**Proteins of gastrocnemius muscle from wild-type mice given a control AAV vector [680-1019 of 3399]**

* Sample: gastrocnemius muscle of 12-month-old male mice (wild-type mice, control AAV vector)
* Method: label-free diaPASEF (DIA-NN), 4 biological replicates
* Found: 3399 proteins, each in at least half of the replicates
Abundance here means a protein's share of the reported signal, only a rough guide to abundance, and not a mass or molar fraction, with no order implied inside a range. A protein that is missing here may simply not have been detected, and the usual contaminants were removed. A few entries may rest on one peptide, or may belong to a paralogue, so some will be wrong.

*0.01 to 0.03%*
Aars1 [Q8BGQ7]; Abcb7 [Q61102]; Abcf2 [Q99LE6]; Acad9 [Q8JZN5]; Aco1 [P28271]; Adar [Q99MU3]; Adk [P55264]; Adora3 [Q61618]; Ak3 [Q9WTP7]; Akr1a1 [Q9JII6]; Akr1b7 [P21300]; Akr7a2 [Q8CG76]; Alad [P10518]; Aldh7a1 [Q9DBF1]; Amd2/Amd1 [D3Z6H8]; Ank1 [Q02357]; Ank3 [G5E8K5]; Ano10 [Q8BH79]; Arih1 [Q9Z1K5]; Art3 [Q8R2G4]; Asb2 [Q8K0L0].
Asl [Q91YI0]; Atox1 [O08997]; Atp5f1e [P56382]; Atp6v1a [P50516]; Atp6v1e2 [Q9D593]; Auh [Q9JLZ3]; Bcat2 [O35855]; Blmh [Q8R016]; Bola1 [Q9D8S9]; Bzw2 [Q91VK1]; Ca2 [P00920]; Camk2d [Q6PHZ2]; Capn3 [Q64691]; Cavin4 [A2AMM0]; Cbr1 [P48758]; Cbr4 [Q91VT4]; Ccdc134 [Q8C7V8]; Cct2 [P80314]; Cct4 [P80315]; Cct6a [P80317]; Cct8 [P42932].
Cd36 [Q08857]; Cd99 [Q8VCN6]; Cdv3 [Q4VAA2]; Cept1 [Q8BGS7]; Chchd3 [Q9CRB9]; Chd1 [P40201]; Clip1 [Q922J3]; Col1a1 [P11087]; Col4a1 [P02463]; Cops2 [P61202]; Cops5 [O35864]; Coq10b [Q3THF9]; Coq5 [Q9CXI0]; Cryz [P47199]; Cul2 [Q9D4H8]; Cul5 [Q9D5V5]; Cuta [Q9CQ89]; Cyb5a [P56395]; Cyb5r3 [Q9DCN2]; Czib [Q8BHG2]; Dad1 [P61804].
Dars1 [Q922B2]; Dbt [P53395]; Dctn2 [Q99KJ8]; Ddost [O54734]; Ddx1 [Q91VR5]; Ddx39a/Ddx39b [Q8VDW0]; Dglucy [Q8BH86]; Dhrs4 [Q99LB2]; Dnajc11 [Q5U458]; Dusp23 [Q6NT99]; Dusp29 [Q8BK84]; Ech1 [O35459]; Eif3b [Q8JZQ9]; Eif5b [Q05D44]; Fech [P22315]; Fetub [Q9QXC1]; Fga [E9PV24]; Fn3k [Q9ER35]; Fsd2 [Q8BZ52]; Fxyd1 [Q9Z239]; Gc [P21614].
Gfm1 [Q8K0D5]; Gnas [P63094]; Gnb4/Gnb1 [P29387]; Grb2 [Q60631]; Gsr [P47791]; Gsta4/Gsta3 [P24472]; Gstk1 [Q9DCM2]; Gstm2/Gstm7/Gstm4 [P15626]; Gstm6/Gstm1/Gstm2/… [O35660]; H2az1/H2az2 [P0C0S6]; Hagh [Q99KB8]; Hdgf [P51859]; Hibadh [Q99L13]; Hint2 [Q9D0S9]; Hmgcl [P38060]; Hnrnph1/Hnrnph2/Hnrnpf [O35737]; Hnrnpk [P61979]; Hsd17b8 [P50171]; Hspa4 [Q61316]; Hspb3 [Q9QZ57]; Hspb7 [P35385].
Ide [Q9JHR7]; Impa1 [O55023]; Isoc1 [Q91V64]; Jsrp1 [Q3MI48]; Kars1 [Q99MN1]; Kpna4/Kpna3 [O35343]; Lactb2 [Q99KR3]; Lamb1 [P02469]; Lamb2 [Q61292]; Lancl1 [O89112]; Lap3 [Q9CPY7]; Letm1 [Q9Z2I0]; Lin7c [O88952]; Lmnb1 [P14733]; Lmnb2 [P21619]; Lrpprc [Q6PB66]; Lrrc20 [Q8CI70]; Lta4h [P24527]; Macroh2a1 [Q9QZQ8]; Maob [Q8BW75]; Map2k4 [P47809].
Map2k6 [P70236]; Map3k20 [Q9ESL4]; Mapk12 [O08911]; Mat2a [Q3THS6]; Mbnl1 [Q9JKP5]; Mccc1 [Q99MR8]; Mgst1 [Q91VS7]; Mgst3 [Q9CPU4]; Mpi [Q924M7]; Msi2 [Q920Q6]; Msrb3 [Q8BU85]; Mt-Cyb [P00158]; Mtatp6 [P00848]; Mthfd1 [Q922D8]; Mtnd4 [P03911]; Mug1 [P28665]; Mup2 [P11589]; Mvp [Q9EQK5]; Myh9 [Q8VDD5]; Myo18a [Q9JMH9]; Nampt [Q99KQ4].
Nap1l1/Nap1l4 [P28656]; Nars1 [Q8BP47]; Ndufaf6 [A2AIL4]; Ndufb3 [Q9CQZ6]; Ndufb7 [Q9CR61]; Ndufs5 [Q99LY9]; Nefh [P19246]; Nefm [P08553]; Nit2 [Q9JHW2]; Nol3 [Q9D1X0]; Nrap [Q80XB4]; Nudcd3 [Q8R1N4]; Ociad1 [Q9CRD0]; Oxsr1 [Q6P9R2]; Pabpc1 [P29341]; Pafah1b2 [Q61206]; Pank4 [Q80YV4]; Pdcd6ip [Q9WU78]; Pdpr [Q7TSQ8]; Pepd [Q11136]; Pgp [Q8CHP8].
Phospho1 [Q8R2H9]; Plg [P20918]; Pmpca [Q9DC61]; Pmpcb/Uqcrc1 [Q9CXT8]; Ppa1 [Q9D819]; Ppm1b [P36993]; Ppp1r7 [Q3UM45]; Ppp2r2a/Ppp2r2d [Q6P1F6]; Ppp3cb/Ppp3ca [P48453]; Prep [Q9QUR6]; Prkaa2 [Q8BRK8]; Prkacb [P68181]; Prorsd1 [Q9D820]; Prx [O55103]; Psma1 [Q9R1P4]; Psma4 [Q9R1P0]; Psma5 [Q9Z2U1]; Psma7 [Q9Z2U0]; Psmb1 [O09061]; Psmb2 [Q9R1P3]; Psmd1 [Q3TXS7].
Psmd4 [O35226]; Psmd8 [Q9CX56]; Psme4 [Q5SSW2]; Ptges2 [Q8BWM0]; Ptges3l [Q9D9A7]; Rab11b [P46638]; Rab5b [P61021]; Rbm38 [Q62176]; Rmdn1 [Q9DCV4]; Rpl10 [Q6ZWV3]; Rpl10a [P53026]; Rpl11 [Q9CXW4]; Rpl14 [Q9CR57]; Rpl18a [P62717]; Rpl23a [P62751]; Rpl26 [P61255]; Rpl27a [P14115]; Rpl29 [P47915]; Rpl38 [Q9JJI8]; Rpn1 [Q91YQ5]; Rpn2 [Q9DBG6].
Rps27 [Q6ZWU9]; Rps3a [P97351]; Rps6 [P62754]; Rps6ka1/Rps6ka3 [P18653]; Rpsa [P14206]; Rragd [Q7TT45]; Sacm1l [Q9EP69]; Scp2 [P32020]; Sdr39u1 [Q5M8N4]; Selenbp1 [P17563]; Sema3c [Q62181]; Serpina1e [Q00898]; Serpinb1a [Q9D154]; Sgcg [P82348]; Sirt2 [Q8VDQ8]; Slc25a20 [Q9Z2Z6]; Slc27a1 [Q60714]; Slc2a4 [P14142]; Smyd2 [Q8R5A0]; Spr [Q64105]; Spryd4 [Q91WK1].
Sptan1 [P16546]; Stat5b [P42232]; Stbd1 [Q8C7E7]; Strap [Q9Z1Z2]; Suox [Q8R086]; Surf4 [Q64310]; Syncrip [Q7TMK9]; Syne1 [Q6ZWR6]; Synpo [Q8CC35]; Sypl1 [O09117]; Taldo1 [Q93092]; Tcp1 [P11983]; Thy1 [P01831]; Timm13 [P62075]; Timm44 [O35857]; Tmem126a [Q9D8Y1]; Tmem65 [Q4VAE3]; Tnni1 [Q9WUZ5]; Tollip [Q9QZ06]; Tpp1 [O89023]; Tuba1a [P68369].
Ube2b [P63147]; Ube2m [P61082]; Ubxn1 [Q922Y1]; Uchl3 [Q9JKB1]; Uqcrh [P99028]; Usp5 [P56399]; Vkorc1l1 [Q6TEK5]; Vwa5a [Q99KC8]; Wars1 [P32921]; Ywhab [Q9CQV8].

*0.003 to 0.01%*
Abcb8 [Q9CXJ4]; Acacb [E9Q4Z2]; Adh1 [P00329]; Anp32e [P97822]; Ap2s1 [P62743]; Arpc1a [Q9R0Q6]; Cat [P24270]; Cavin2 [Q63918]; Clu [Q06890]; Cndp2 [Q9D1A2]; Crkl [P47941]; Cstb [Q62426].
Dbp/Hlf [Q60925]; Dcun1d2 [Q8BZJ7]; Dhx9 [O70133]; Diaph1 [O08808]; Dnaja2 [Q9QYJ0]; Dync1li1 [Q8R1Q8]; Ecpas [Q6PDI5]; Eef1b [O70251]; Ehbp1l1 [Q99MS7]; Eif2s1 [Q6ZWX6]; Eif3a [P23116]; Eif3c [Q8R1B4].
Endog [O08600]; Erp44 [Q9D1Q6]; Ethe1 [Q9DCM0]; Fgg [Q8VCM7]; Fhod1 [Q6P9Q4]; Get3 [O54984]; Gpd1l [Q3ULJ0]; Gps1 [Q99LD4]; Gpt2/Gpt [Q8BGT5]; Gpx3 [P46412]; Gspt1 [Q8R050]; Iars2 [Q8BIJ6].
Kif5b [Q61768]; Klhl31 [Q8BWA5]; Kng1 [O08677]; L2hgdh [Q91YP0]; Map4 [P27546]; Mccc2 [Q3ULD5]; Mcu [Q3UMR5]; Mlycd [Q99J39]; Mrpl13 [Q9D1P0]; Ndufa1 [O35683]; Nedd4 [P46935]; Pcyox1 [Q9CQF9].
Pgd [Q9DCD0]; Ppp1r2 [Q9DCL8]; Preb [Q9WUQ2]; Prkar1a [Q9DBC7]; Psmd13 [Q9WVJ2]; Psmd14 [O35593]; Ptpa [P58389]; Rab5c/Rab5b/Rab5a [P35278]; Rpl13 [P47963]; Rpl22 [P67984]; Rpl24 [Q8BP67]; Rpl31 [P62900].
Rpl4 [Q9D8E6]; Rplp1 [P47955]; Rps2 [P25444]; Rsu1 [Q01730]; Serbp1 [Q9CY58]; Serpinh1 [P19324]; Sh3glb1 [Q9JK48]; Snx12 [O70493]; Tapt1 [Q4VBD2]; Timm10 [P62073]; Tnnc1 [P19123]; Trip10 [Q8CJ53].
Tubb5/Tubb2a/Tubb2b/… [P99024]; Txnrd1 [Q9JMH6]; Ube2d3/Ube2d2 [P61079]; Usp14 [Q9JMA1]; Vars1 [Q9Z1Q9]; Yars1 [Q91WQ3].